== Chlorocebus sabaeus ATL3, Atlastin GTPase 3 [A0A0D9R3F9] ==

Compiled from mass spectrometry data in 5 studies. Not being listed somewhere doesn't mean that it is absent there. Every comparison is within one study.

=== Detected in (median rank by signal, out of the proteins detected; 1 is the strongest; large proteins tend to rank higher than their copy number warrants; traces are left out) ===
COS-7 cells: #1200 of 7900 (1 study)
Vero E6 cells: #980 of 5100 (2 studies, 690 to 1300)
Vero E6 cells (Chlorocebus sabaeus with Severe acute respiratory syndrome coronavirus 2): #980 of 4300 (4 studies, 650 to 1400)